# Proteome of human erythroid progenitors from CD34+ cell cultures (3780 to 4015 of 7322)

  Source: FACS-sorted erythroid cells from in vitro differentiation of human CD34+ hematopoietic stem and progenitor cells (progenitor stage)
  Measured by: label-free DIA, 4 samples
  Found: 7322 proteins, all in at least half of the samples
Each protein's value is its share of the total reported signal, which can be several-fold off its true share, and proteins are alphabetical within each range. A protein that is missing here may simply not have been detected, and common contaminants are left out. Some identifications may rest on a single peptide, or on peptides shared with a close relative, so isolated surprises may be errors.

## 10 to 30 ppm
  AAR2 – Protein AAR2 homolog
  ACACA – Acetyl-CoA carboxylase 1
  ACOT9 – Acyl-coenzyme A thioesterase 9, mitochondrial
  ACSF3 – Malonate--CoA ligase ACSF3, mitochondrial
  ACTR1B – Beta-centractin
  AGO2 – Protein argonaute-2
  AGPAT5 – 1-acyl-sn-glycerol-3-phosphate acyltransferase epsilon
  AIRIM – AFG2-interacting ribosome maturation factor
  AKAP17A – A-kinase anchor protein 17A
  AKAP8 – A-kinase anchor protein 8
  ARFRP1 – ADP-ribosylation factor-related protein 1
  ARHGAP15 – Rho GTPase-activating protein 15
  ARID1B – AT-rich interactive domain-containing protein 1B
  ARID2 – AT-rich interactive domain-containing protein 2
  BAG1 – BAG family molecular chaperone regulator 1
  BCKDHA – 2-oxoisovalerate dehydrogenase subunit alpha, mitochondrial
  BLOC1S1 – Biogenesis of lysosome-related organelles complex 1 subunit 1
  BTBD1 – BTB/POZ domain-containing protein 1
  C1QC – Complement C1q subcomponent subunit C
  C3orf33 – Protein C3orf33
  CAMKMT – Calmodulin-lysine N-methyltransferase
  CAVIN1 – Caveolae-associated protein 1
  CCDC50 – Coiled-coil domain-containing protein 50
  CCDC59 – Thyroid transcription factor 1-associated protein 26
  CCDC77 – Coiled-coil domain-containing protein 77
  CCNB1 – G2/mitotic-specific cyclin-B1
  CCNYL1 – Cyclin-Y-like protein 1
  CD84 – SLAM family member 5
  CDC34 – Ubiquitin-conjugating enzyme E2 R1
  CDCA8 – Borealin
  CDKAL1 – Threonylcarbamoyladenosine tRNA methylthiotransferase
  CENPV – Centromere protein V
  CEPT1 – Choline/ethanolaminephosphotransferase 1
  CHCHD1 – Small ribosomal subunit protein mS37
  CHEK2 – Serine/threonine-protein kinase Chk2
  CKB – Creatine kinase B-type
  CLGN – Calmegin
  CLSPN – Claspin
  CLU – Clusterin
  COIL – Coilin
  COQ3 – Ubiquinone biosynthesis O-methyltransferase, mitochondrial
  CREBBP – CREB-binding protein
  CRELD2 – Protein disulfide isomerase CRELD2
  CUL5 – Cullin-5
  CUL9 – Cullin-9
  CXXC1 – CXXC-type zinc finger protein 1
  DAG1 – Dystroglycan 1
  DCTD – Deoxycytidylate deaminase
  DDX31 – ATP-dependent DNA helicase DDX31
  DEGS1 – Sphingolipid delta(4)-desaturase DES1
  DESI2 – Deubiquitinase DESI2
  DHX16 – Pre-mRNA-splicing factor ATP-dependent RNA helicase DHX16
  DHX37 – Probable ATP-dependent RNA helicase DHX37
  DNAJB12 – DnaJ homolog subfamily B member 12
  DNAJC21 – DnaJ homolog subfamily C member 21
  DPF2 – Zinc finger protein ubi-d4
  DPH6 – Diphthine--ammonia ligase
  DRAP1 – Dr1-associated corepressor
  DSCC1 – Sister chromatid cohesion protein DCC1
  DTX3L – E3 ubiquitin-protein ligase DTX3L
  EIF1AD – Probable RNA-binding protein EIF1AD
  EIF4ENIF1 – Eukaryotic translation initiation factor 4E transporter
  ELMOD2 – ELMO domain-containing protein 2
  ELP6 – Elongator complex protein 6
  EML4 – Echinoderm microtubule-associated protein-like 4
  EXOC8 – Exocyst complex component 8
  FAM133B – Protein FAM133B
  FBH1 – F-box DNA helicase 1
  FMNL1 – Formin-like protein 1
  FRRS1 – Ferric-chelate reductase 1
  FTSJ1 – tRNA (cytidine(32)/guanosine(34)-2'-O)-methyltransferase
  FUCA1 – Tissue alpha-L-fucosidase
  FUCA2 – Plasma alpha-L-fucosidase
  GALC – Galactocerebrosidase
  GATD1 – Glutamine amidotransferase-like class 1 domain-containing protein 1
  GEMIN2 – Gem-associated protein 2
  GGA1 – ADP-ribosylation factor-binding protein GGA1
  GNE – Bifunctional UDP-N-acetylglucosamine 2-epimerase/N-acetylmannosamine kinase
  GNPAT – Dihydroxyacetone phosphate acyltransferase
  GOLGA3 – Golgin subfamily A member 3
  GOLPH3 – Golgi phosphoprotein 3
  GPAA1 – GPI-anchor transamidase component GPAA1
  GSE1 – Genetic suppressor element 1
  GSTT1 – Glutathione S-transferase theta-1
  HACD2 – Very-long-chain (3R)-3-hydroxyacyl-CoA dehydratase 2
  HACL1 – 2-hydroxyacyl-CoA lyase 1
  HDAC6 – Protein deacetylase HDAC6
  HERC4 – Probable E3 ubiquitin-protein ligase HERC4
  HNRNPLL – Heterogeneous nuclear ribonucleoprotein L-like
  HS1BP3 – HCLS1-binding protein 3
  HSBP1 – Heat shock factor-binding protein 1
  IER3IP1 – Immediate early response 3-interacting protein 1
  IKBKG – NF-kappa-B essential modulator
  INTS11 – Integrator complex subunit 11
  IRAK4 – Interleukin-1 receptor-associated kinase 4
  ITGA5 – Integrin alpha-5
  KCMF1 – E3 ubiquitin-protein ligase KCMF1
  KCNN4 – Intermediate conductance calcium-activated potassium channel protein 4
  KIAA2013 – Uncharacterized protein KIAA2013
  LACTB – Serine beta-lactamase-like protein LACTB, mitochondrial
  LAMTOR3 – Ragulator complex protein LAMTOR3
  LEMD3 – Inner nuclear membrane protein Man1
  LIG3 – DNA ligase 3
  LIN7C – Protein lin-7 homolog C
  LRSAM1 – E3 ubiquitin-protein ligase LRSAM1
  MAK16 – Protein MAK16 homolog
  MAP1S – Microtubule-associated protein 1S
  MAPKAPK3 – MAP kinase-activated protein kinase 3
  MCAT – Malonyl-CoA-acyl carrier protein transacylase, mitochondrial
  MICU1 – Calcium uptake protein 1, mitochondrial
  MOCS2 – Molybdopterin synthase sulfur carrier subunit
  MPC2 – Mitochondrial pyruvate carrier 2
  MPHOSPH10 – U3 small nucleolar ribonucleoprotein protein MPP10
  MPHOSPH8 – M-phase phosphoprotein 8
  MRFAP1 – MORF4 family-associated protein 1
  MRPL16 – Large ribosomal subunit protein uL16m
  MRPL20 – Large ribosomal subunit protein bL20m
  MRPL42 – Large ribosomal subunit protein mL42
  MRPL55 – Large ribosomal subunit protein mL55
  MT-ND1 – NADH-ubiquinone oxidoreductase chain 1
  MT-ND3 – NADH-ubiquinone oxidoreductase chain 3
  MTHFS – 5-formyltetrahydrofolate cyclo-ligase
  MTO1 – 5-taurinomethyluridine-[tRNA] synthase subunit MTO1, mitochondrial
  MTX2 – Metaxin-2
  MYD88 – Myeloid differentiation primary response protein MyD88
  MYO1F – Unconventional myosin-If
  NAA80 – N-alpha-acetyltransferase 80
  NAGPA – N-acetylglucosamine-1-phosphodiester alpha-N-acetylglucosaminidase
  NCBP2AS2 – Protein NCBP2AS2
  NDRG3 – Protein NDRG3
  NDUFC1 – NADH dehydrogenase [ubiquinone] 1 subunit C1, mitochondrial
  NECTIN1 – Nectin-1
  NFKB1 – Nuclear factor NF-kappa-B p105 subunit
  NGLY1 – Peptide-N(4)-(N-acetyl-beta-glucosaminyl)asparagine amidase
  NME7 – Nucleoside diphosphate kinase homolog 7
  NMNAT3 – Nicotinamide/nicotinic acid mononucleotide adenylyltransferase 3
  NOM1 – Nucleolar MIF4G domain-containing protein 1
  NOP10 – H/ACA ribonucleoprotein complex subunit 3
  NSMCE3 – Non-structural maintenance of chromosomes element 3 homolog
  NTMT1 – N-terminal Xaa-Pro-Lys N-methyltransferase 1
  NUP188 – Nucleoporin NUP188
  NUSAP1 – Nucleolar and spindle-associated protein 1
  OS9 – Protein OS-9
  PAAF1 – Proteasomal ATPase-associated factor 1
  PAIP2 – Polyadenylate-binding protein-interacting protein 2
  PBXIP1 – Pre-B-cell leukemia transcription factor-interacting protein 1
  PCBD2 – Pterin-4-alpha-carbinolamine dehydratase 2
  PCCA – Propionyl-CoA carboxylase alpha chain, mitochondrial
  PEA15 – Astrocytic phosphoprotein PEA-15
  PELP1 – Proline-, glutamic acid- and leucine-rich protein 1
  PEX11B – Peroxisomal membrane protein 11B
  PEX19 – Peroxisomal biogenesis factor 19
  PFKM – ATP-dependent 6-phosphofructokinase, muscle type
  PHF23 – PHD finger protein 23
  PIAS2 – E3 SUMO-protein ligase PIAS2
  PIK3R4 – Phosphoinositide 3-kinase regulatory subunit 4
  PLD1 – Phospholipase D1
  PLGRKT – Plasminogen receptor (KT)
  PLK1 – Serine/threonine-protein kinase PLK1
  PLOD1 – Procollagen-lysine,2-oxoglutarate 5-dioxygenase 1
  PNISR – Arginine/serine-rich protein PNISR
  POGLUT2 – Protein O-glucosyltransferase 2
  POGLUT3 – Protein O-glucosyltransferase 3
  POLR3A – DNA-directed RNA polymerase III subunit RPC1
  POLR3C – DNA-directed RNA polymerase III subunit RPC3
  POLR3F – DNA-directed RNA polymerase III subunit RPC6
  PPBP – Platelet basic protein
  PPP1R8 – Nuclear inhibitor of protein phosphatase 1
  PRCC – Proline-rich protein PRCC
  PRCP – Lysosomal Pro-X carboxypeptidase
  PRORP – Mitochondrial ribonuclease P catalytic subunit
  PSPH – Phosphoserine phosphatase
  PTP4A2 – Protein tyrosine phosphatase type IVA 2
  RAB24 – Ras-related protein Rab-24
  RABGAP1 – Rab GTPase-activating protein 1
  RANBP9 – Ran-binding protein 9
  RASA3 – Ras GTPase-activating protein 3
  RB1CC1 – RB1-inducible coiled-coil protein 1
  RDH13 – Retinol dehydrogenase 13
  RHOC – Rho-related GTP-binding protein RhoC
  RILP – Rab-interacting lysosomal protein
  RNF213 – Isoform of Q63HN8, E3 ubiquitin-protein ligase RNF213
  RRP7A – Ribosomal RNA-processing protein 7 homolog A
  RWDD1 – RWD domain-containing protein 1
  SATB1/SATB2 – DNA-binding protein SATB1
  SCAMP1 – Secretory carrier-associated membrane protein 1
  SEL1L – Protein sel-1 homolog 1
  SEMA7A – Semaphorin-7A
  SETD3 – Actin-histidine N-methyltransferase
  SFXN2 – Sideroflexin-2
  SIK2 – Serine/threonine-protein kinase SIK2
  SIRT2 – NAD-dependent protein deacetylase sirtuin-2
  SIRT5 – NAD-dependent protein deacylase sirtuin-5, mitochondrial
  SLC12A7 – Solute carrier family 12 member 7
  SLFN11 – Schlafen family member 11
  SMAD2 – Mothers against decapentaplegic homolog 2
  SMARCD1 – SWI/SNF-related matrix-associated actin-dependent regulator of chromatin subfamily D member 1
  SRFBP1 – Serum response factor-binding protein 1
  STEEP1 – STING ER exit protein
  STK17A – Serine/threonine-protein kinase 17A
  STX17 – Syntaxin-17
  STX18 – Syntaxin-18
  TAF10 – Transcription initiation factor TFIID subunit 10
  TANGO2 – Transport and Golgi organization protein 2 homolog
  TBC1D13 – TBC1 domain family member 13
  TBRG1 – Transforming growth factor beta regulator 1
  TDP2 – Tyrosyl-DNA phosphodiesterase 2
  TDRD3 – Tudor domain-containing protein 3
  TES – Testin
  TGOLN2 – Trans-Golgi network integral membrane protein 2
  THUMPD3 – tRNA (guanine(6)-N(2))-methyltransferase THUMP3
  TMEM14C – Transmembrane protein 14C
  TMEM205 – Transmembrane protein 205
  TMEM209 – Transmembrane protein 209
  TMEM263 – Transmembrane protein 263
  TOM1L1 – TOM1-like protein 1
  TRIM24 – Transcription intermediary factor 1-alpha
  TTC19 – Tetratricopeptide repeat protein 19, mitochondrial
  TTC27 – Tetratricopeptide repeat protein 27
  TWSG1 – Twisted gastrulation protein homolog 1
  USP19 – Ubiquitin carboxyl-terminal hydrolase 19
  VIPAS39 – Spermatogenesis-defective protein 39 homolog
  VMA12 – Vacuolar ATPase assembly protein VMA12
  VMP1 – Vacuole membrane protein 1
  VPS16 – Vacuolar protein sorting-associated protein 16 homolog
  VPS52 – Vacuolar protein sorting-associated protein 52 homolog
  VPS53 – Vacuolar protein sorting-associated protein 53 homolog
  WAC – WW domain-containing adapter protein with coiled-coil
  WEE2 – Wee1-like protein kinase 2
  XPC – DNA repair protein complementing XP-C cells
  XPNPEP3 – Xaa-Pro aminopeptidase 3
  XRCC4 – DNA repair protein XRCC4
  XRN1 – 5'-3' exoribonuclease 1
  YES1 – Tyrosine-protein kinase Yes
  ZBTB7B – Zinc finger and BTB domain-containing protein 7B
  ZNF330 – Zinc finger protein 330